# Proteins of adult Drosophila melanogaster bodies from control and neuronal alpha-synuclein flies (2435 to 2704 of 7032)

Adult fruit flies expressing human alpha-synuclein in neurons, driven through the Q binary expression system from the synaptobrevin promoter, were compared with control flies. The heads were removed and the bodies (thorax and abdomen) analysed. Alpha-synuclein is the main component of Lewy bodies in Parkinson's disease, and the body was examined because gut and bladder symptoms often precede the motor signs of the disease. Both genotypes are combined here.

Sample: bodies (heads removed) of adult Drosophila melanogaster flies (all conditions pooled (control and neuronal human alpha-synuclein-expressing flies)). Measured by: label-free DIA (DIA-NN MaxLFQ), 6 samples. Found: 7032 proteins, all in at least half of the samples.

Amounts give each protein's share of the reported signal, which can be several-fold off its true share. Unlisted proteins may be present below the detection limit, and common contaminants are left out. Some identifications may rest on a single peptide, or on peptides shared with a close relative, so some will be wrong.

  Dmel\CG4594 (Enoyl-CoA delta isomerase 1, mitochondrial)  32 ppm
  NUCB1 (Nucleobindin 1)  32 ppm
  LManI (Alpha-mannosidase)  32 ppm
  Sirt2 (NAD-dependent protein deacetylase Sirt2)  32 ppm
  CG34239 (Uncharacterized protein, isoform G)  32 ppm
  AsnS (Asparagine synthetase [glutamine-hydrolyzing])  32 ppm
  Nup98-96 (Nuclear pore complex protein Nup98-Nup96)  32 ppm
  shep (Protein alan shepard)  32 ppm
  mRpL24 (Large ribosomal subunit protein uL24m)  32 ppm
  pzg (LD15904p)  31 ppm
  Snx3 (Sorting nexin-3)  31 ppm
  nonA (Protein no-on-transient A)  31 ppm
  SMC1 (Structural maintenance of chromosomes protein)  31 ppm
  lola (Longitudinals lacking protein, isoforms F/I/K/T)  31 ppm
  GCS2beta (Glucosidase 2 subunit beta)  31 ppm
  Dmel\CG11858 (Peptidyl-prolyl cis-trans isomerase)  31 ppm
  Dmel\CG12861 (AT13777p)  31 ppm
  CC4 (LD36501p)  31 ppm
  Rap2l (small monomeric GTPase)  31 ppm
  PF1 (PHD finger protein 12)  31 ppm
  Fmr1 (Fragile X messenger ribonucleoprotein 1 homolog)  31 ppm
  Irk1 (Inwardly rectifying potassium channel 1, isoform F)  31 ppm
  RpS19b (Small ribosomal subunit protein eS19B)  31 ppm
  TrpRS-m (Tryptophanyl-tRNA synthetase)  31 ppm
  Coq4 (Ubiquinone biosynthesis protein COQ4 homolog, mitochondrial)  31 ppm
  Usp2 (Ubiquitin carboxyl-terminal hydrolase Usp2)  31 ppm
  MP1 (Melanization protease 1)  31 ppm
  Dmel\CG31515 (BPTI/Kunitz inhibitor domain-containing protein)  31 ppm
  Dmel\CG17118 (DUF667 domain-containing protein)  31 ppm
  Cul1 (Cullin homolog 1)  31 ppm
  Dmel\CG13369 (Ribokinase)  31 ppm
  EP2317 (Uncharacterized protein, isoform A)  31 ppm
  blanks (Blanks)  31 ppm
  Dmel\CG17715 (LP09246p)  31 ppm
  Elo68alpha (Elongation of very long chain fatty acids protein)  31 ppm
  anon-AE003828.1 (5-hydroxyisourate hydrolase)  31 ppm
  tnc (Tenectin isoform 1)  31 ppm
  Ubqn (Ubiquilin-like protein)  31 ppm
  Dmel\CG7084 (RH23644p)  31 ppm
  pr (6-pyruvoyl tetrahydrobiopterin synthase)  31 ppm
  VGlut2 (Sialin)  31 ppm
  Faf2 (Fas-associated factor 2, isoform A)  31 ppm
  Kap-alpha1 (Importin subunit alpha)  31 ppm
  Sfp65A (RT03039p)  31 ppm
  Dmel\CG7724 (GH25466p)  31 ppm
  anon-EST:Posey268 (RE33981p)  31 ppm
  Mulk (Acylglycerol kinase, mitochondrial)  31 ppm
  tsu (RNA-binding protein 8A)  31 ppm
  Dmel\CG3085 (Tektin)  31 ppm
  TotC (Protein Turandot C)  31 ppm
  Obp19d (General odorant-binding protein 19d)  31 ppm
  Cnx14D (Calnexin 14D)  31 ppm
  Ugt37B1 (RE52038p)  31 ppm
  hebe (GH10642p)  31 ppm
  Dmel\CG1572 (LD04844p)  31 ppm
  Rb97D (Ribonucleoprotein RB97D)  31 ppm
  Dmel\CG12746 (RE23632p)  31 ppm
  brp (Bruchpilot, isoform J)  31 ppm
  GstO1 (Glutathione S transferase O1)  30 ppm
  Pgant35A (Polypeptide N-acetylgalactosaminyltransferase 35A)  30 ppm
  Pkc98E (Protein kinase C)  30 ppm
  Acp53C14c (ACP53C14C)  30 ppm
  CG11007 (Thioredoxin-related transmembrane protein 2 homolog)  30 ppm
  Nubpl (Iron-sulfur cluster transfer protein Nubpl)  30 ppm
  beta-Man (Beta-Mannosidase, isoform A)  30 ppm
  Dmel\CG1941 (Acyltransferase)  30 ppm
  Wdr62 (WD repeat domain 62, isoform G)  30 ppm
  mRpL50 (39S ribosomal protein L50, mitochondrial)  30 ppm
  mIF2 (FI21480p1)  30 ppm
  pnut (Protein peanut)  30 ppm
  klg (Klingon)  30 ppm
  DmTOM1 (GH05942p)  30 ppm
  larp (La-related protein 1)  30 ppm
  CAH2 (Carbonic anhydrase 2, isoform A)  30 ppm
  mRpS17 (GEO07594p1)  30 ppm
  Dmel\CG13155 (Uncharacterized protein)  30 ppm
  mRpS22 (GH07821p)  30 ppm
  pins (LD33695p)  30 ppm
  Hem (Membrane-associated protein Hem)  30 ppm
  Dmel\CG1441 (Fatty acyl-CoA reductase)  30 ppm
  Hsc70-2 (Heat shock 70 kDa protein cognate 2)  30 ppm
  Dmel\CG4562 (Multidrug resistance protein 5, isoform E)  30 ppm
  Rbpn-5 (LD23155p)  30 ppm
  Ptp36E (Protein tyrosine phosphatase 36E, isoform A)  30 ppm
  Scamp (Secretory carrier-associated membrane protein)  30 ppm
  Dmel\CG8531 (LD27406p)  30 ppm
  Gint3 (GDI interacting protein 3, isoform B)  30 ppm
  Spef1b (GH24859p)  30 ppm
  Dmel\CG9330 (ATP-binding cassette sub-family F member 3)  30 ppm
  Ser7 (GH14088p)  30 ppm
  Torsin (Torsin-like protein)  30 ppm
  Cyp4ac1 (Probable cytochrome P450 4ac1)  30 ppm
  Drip (Aquaporin)  30 ppm
  SrpRbeta (Signal recognition particle receptor subunit beta)  30 ppm
  mdy (O-acyltransferase)  30 ppm
  salt (FI19428p1)  30 ppm
  CG9853 (Golgi to ER traffic protein 4 homolog)  30 ppm
  BG:DS09217.4 (Leucine carboxyl methyltransferase 1)  30 ppm
  CG32795 (Transmembrane protein 120 homolog)  30 ppm
  Ciao1 (Probable cytosolic iron-sulfur protein assembly protein Ciao1)  30 ppm
  CanA1 (Serine/threonine-protein phosphatase 2B catalytic subunit 1)  30 ppm
  cin (Molybdenum cofactor synthesis protein cinnamon)  30 ppm
  Dmel\CG17224 (FI09636p)  30 ppm
  Syb (Synaptobrevin)  30 ppm
  csul (Protein arginine N-methyltransferase 5)  30 ppm
  Dmel\CG15255 (Metalloendopeptidase)  30 ppm
  Pgm2b (Phosphoglucomutase 2b)  30 ppm
  goe (Protein gone early)  29 ppm
  Dmel\CG2246 (GH23275p)  29 ppm
  mRpL10 (Large ribosomal subunit protein uL10m)  29 ppm
  EMC4 (ER membrane protein complex subunit 4)  29 ppm
  Dmel\CG6629 (Succinate dehydrogenase cytochrome b560 subunit, mitochondrial)  29 ppm
  Dmel\CG11608 (Lipase)  29 ppm
  mRpS24 (Small ribosomal subunit protein uS3m)  29 ppm
  CG11017 (Uncharacterized protein, isoform F)  29 ppm
  GstT2 (Glutathione S transferase T2)  29 ppm
  CG7553 (Procollagen-proline 4-dioxygenase)  29 ppm
  Dmel\CG11147 (RH61964p)  29 ppm
  mRpL38 (Mitochondrial ribosomal protein L38)  29 ppm
  Dmel\CG6034 (Amino_oxidase domain-containing protein)  29 ppm
  Dmel\CG6398 (LD36024p)  29 ppm
  Frq1 (Frequenin-1)  29 ppm
  Bre1 (E3 ubiquitin-protein ligase Bre1)  29 ppm
  bnb (Protein bangles and beads)  29 ppm
  Pabp2 (Polyadenylate-binding protein 2)  29 ppm
  PhLP2 (Phosducin-like protein 2)  29 ppm
  mRpS35 (LD06441p)  29 ppm
  OtopLa (Otopetrin-like a, isoform C)  29 ppm
  Fuca (Putative alpha-L-fucosidase)  29 ppm
  mindy3 (Ubiquitin carboxyl-terminal hydrolase MINDY-3 homolog)  29 ppm
  cl (Thioredoxin domain-containing protein 17)  29 ppm
  BcDNA:GH19145 (Uncharacterized protein)  29 ppm
  NAT1 (NAT1, isoform D)  29 ppm
  gNacalpha (GH09281p)  29 ppm
  TM9SF4 (Transmembrane 9 superfamily member)  29 ppm
  Dmel\CG45089 (Uncharacterized protein, isoform A)  29 ppm
  Cyp4d21 (Probable cytochrome P450 4d21)  29 ppm
  BcDNA:LP07417 (LP07417p)  29 ppm
  Dmel\CG14964 (Myomesin and myosin binding protein)  29 ppm
  mTTF (Transcription termination factor, mitochondrial)  29 ppm
  mRpL39 (Large ribosomal subunit protein mL39)  29 ppm
  CT39634 (Uncharacterized protein, isoform B)  29 ppm
  Dmel\CG2065 (NADP-retinol dehydrogenase)  29 ppm
  Dmel\CG31524 (Procollagen-proline 4-dioxygenase)  29 ppm
  HnRNP-K (Heterogeneous nuclear ribonucleoprotein K, isoform C)  29 ppm
  Rnp4F (RNA-binding protein 4F)  29 ppm
  CG7137 (Ribosomal RNA-processing protein 8)  29 ppm
  CROT (Carnitine O-octanoyltransferase, isoform A)  29 ppm
  mfrn (Mitoferrin)  29 ppm
  Dmel\CG3581 (AT12577p)  29 ppm
  Nup358 (E3 SUMO-protein ligase RanBP2)  29 ppm
  Cln3 (Battenin)  29 ppm
  ifc (Sphingolipid delta(4)-desaturase DES1)  29 ppm
  Dmel\CG9451 (GH28721p)  29 ppm
  Nep6 (FI12805p)  29 ppm
  Tmem186 (Transmembrane protein 186)  29 ppm
  Ubr3 (E3 ubiquitin-protein ligase Ubr3)  29 ppm
  Dmel\CG8097 (RE16047p)  29 ppm
  CG7701 (Uncharacterized protein, isoform C)  29 ppm
  NAAT1 (Sodium-dependent nutrient amino acid transporter 1)  29 ppm
  CG10616 (Protein odr-4 homolog)  29 ppm
  Dmel\CG4669 (FI09606p)  29 ppm
  Nepl19 (Neprilysin-like 19)  29 ppm
  Dmel\CG1136 (GH27759p)  29 ppm
  Tango1 (Transport and Golgi organization protein 1)  29 ppm
  nahoda (GH04942p)  29 ppm
  Dmel\CG7600 (Protein FAM91A1)  29 ppm
  fwe (Calcium channel flower)  29 ppm
  GNBP3 (Gram-negative bacteria-binding protein 3)  29 ppm
  CT34370 (LD29159p)  29 ppm
  Fnta (Farnesyl transferase alpha, isoform A)  29 ppm
  CG15014 (THUMP domain-containing protein 1 homolog)  28 ppm
  Alg2 (Alpha-1,3/1,6-mannosyltransferase ALG2)  28 ppm
  Dis3l2 (Dis3 like 3'-5' exoribonuclease 2, isoform C)  28 ppm
  24639695 (Uncharacterized protein)  28 ppm
  l(3)72Dp (Folate gamma-glutamyl hydrolase)  28 ppm
  Dmel\CG8298 (Glycerol kinase)  28 ppm
  Dmel\CG30376 (AT13886p)  28 ppm
  san (Probable N-acetyltransferase san)  28 ppm
  Hydr1 (Alpha/beta hydrolase 1, isoform A)  28 ppm
  Dmel\CG44574 (Uncharacterized protein)  28 ppm
  tous (FI01301p)  28 ppm
  scramb1 (Phospholipid scramblase)  28 ppm
  Dmel\CG13323 (IP04046p)  28 ppm
  Ugt305A1 (UDP-glycosyltransferase family 305 member A1, isoform A)  28 ppm
  Dmel\CG31205 (FI17609p1)  28 ppm
  anon-WO0118547.426 (LD38634p)  28 ppm
  Bub3 (Bub3, isoform A)  28 ppm
  cg12493 (AT07585p)  28 ppm
  Dmel\CG7069 (Pyruvate kinase)  28 ppm
  Rbcn-3B (Rabconnectin-3B, isoform A)  28 ppm
  Cpr49Ah (Cuticular protein 49Ah)  28 ppm
  Tbc1d8-9 (GH16847p)  28 ppm
  Srp14 (Signal recognition particle 14 kDa protein)  28 ppm
  beg (Probable malonyl-CoA-acyl carrier protein transacylase, mitochondrial)  28 ppm
  CG18335 (CIMIP2 protein CG18335)  28 ppm
  CDase (Neutral ceramidase)  28 ppm
  arg (Arginase)  28 ppm
  dpy (Dumpy, isoform Q)  28 ppm
  Atx2 (Ataxin-2 homolog)  28 ppm
  Ect3 (Beta-galactosidase)  28 ppm
  Dmel\CG2964 (Pyruvate kinase)  28 ppm
  CG8810 (GEO02273p1)  28 ppm
  Dmel\CG4658 (RE10231p)  28 ppm
  CG4196 (Uncharacterized protein, isoform D)  28 ppm
  fbl (Fumble)  28 ppm
  Dmel\CG5191 (IP13792p)  28 ppm
  mRpL28 (Large ribosomal subunit protein bL28m)  28 ppm
  CG31188 (Procollagen-proline 4-dioxygenase)  28 ppm
  Dmel\CG15128 (FI19322p1)  28 ppm
  Cdep (Moesin/ezrin/radixin homolog 1)  28 ppm
  mnb (Serine/threonine-protein kinase minibrain)  28 ppm
  Diedel3 (Diedel 3, isoform A)  28 ppm
  Sfp24Bc (Seminal fluid protein 24Bc)  28 ppm
  REG (LD45860p)  28 ppm
  Drat (Death resistor Adh domain containing target, isoform C)  28 ppm
  mRpS26 (Small ribosomal subunit protein mS26)  28 ppm
  yin (Peptide transporter family 1)  28 ppm
  NaPi-T (Na[+]-dependent inorganic phosphate cotransporter, isoform A)  28 ppm
  CG17726 (Protein arginine methyltransferase NDUFAF7 homolog, mitochondrial)  28 ppm
  BcDNA:RH33060 (RH33060p)  28 ppm
  Dmel\CG9427 (GH19763p)  27 ppm
  ATP6AP2 (ATPase H(+)-transporting accessory protein 2)  27 ppm
  Dmel\CG43346 (LD39232p2)  27 ppm
  Hexo1 (Beta-N-acetylhexosaminidase)  27 ppm
  Dmel\CG16965 (MIP16835p1)  27 ppm
  Atg18a (WD repeat domain phosphoinositide-interacting protein 2)  27 ppm
  Dmel\CG16953 (GH12359p)  27 ppm
  Dmel\CG43123 (Uncharacterized protein)  27 ppm
  CG1307 (Probable peptidyl-tRNA hydrolase 2)  27 ppm
  Ptp69D (Tyrosine-protein phosphatase 69D)  27 ppm
  Dmel\CG17928 (Cytochrome b5-related protein)  27 ppm
  Dmel\CG9265 (FI23927p1)  27 ppm
  ref(2)P (Protein ref(2)P)  27 ppm
  Tektin-C (Tektin)  27 ppm
  Dmel\CG8460 (Chitinase domain-containing protein 1)  27 ppm
  Dmel\CG33235 (Uncharacterized protein)  27 ppm
  Rsph4a (GH13165p)  27 ppm
  CG5262 (Transmembrane protein 104 homolog)  27 ppm
  Dmel\CG14778 (Protein sym1)  27 ppm
  CSN4 (COP9 signalosome complex subunit 4)  27 ppm
  alien (COP9 signalosome complex subunit 2)  27 ppm
  Iqsec (FI21420p1)  27 ppm
  yellow-e (RE55542p)  27 ppm
  Dmel\CG3061 (RH07106p)  27 ppm
  nwk (Protein nervous wreck)  27 ppm
  aPKC (Atypical protein kinase C)  27 ppm
  Mms19 (MMS19 nucleotide excision repair protein)  27 ppm
  Mrp4 (Multidrug resistance protein 4)  27 ppm
  SamDC (S-adenosylmethionine decarboxylase proenzyme)  27 ppm
  psidin (Phagocyte signaling-impaired protein)  27 ppm
  CalpB (Calpain-B)  27 ppm
  Dmel\CG6707 (Phosphatidylinositol-4,5-bisphosphate 4-phosphatase)  27 ppm
  ldbr (Lariat debranching enzyme)  27 ppm
  Dmel\CG6321 (LD15494p)  27 ppm
  Rab39 (FI07418p)  27 ppm
  to (Protein takeout)  27 ppm
  CT6764 (Myosin-7a binding protein, isoform M)  27 ppm
  Dmel\CG4908 (BCS1-like protein)  27 ppm
  Dmel\CG11975 (LD32381p)  27 ppm
  GstE11 (Glutathione S transferase E11, isoform A)  27 ppm
  mRpL23 (Large ribosomal subunit protein uL23m)  27 ppm
  Dmel\CG11655 (RH04535p)  27 ppm
  yuri (Yuri gagarin, isoform B)  27 ppm
  CG33108 (Actin maturation protease)  27 ppm
  mRpL17 (39S ribosomal protein L17, mitochondrial)  27 ppm
  Pngl (Peptide-N(4)-(N-acetyl-beta-glucosaminyl)asparagine amidase)  27 ppm
  Ndae1 (Anion exchange protein)  27 ppm
  CG15684 (Oxysterol-binding protein)  27 ppm
  Dmel\CG4691 (GH20441p)  27 ppm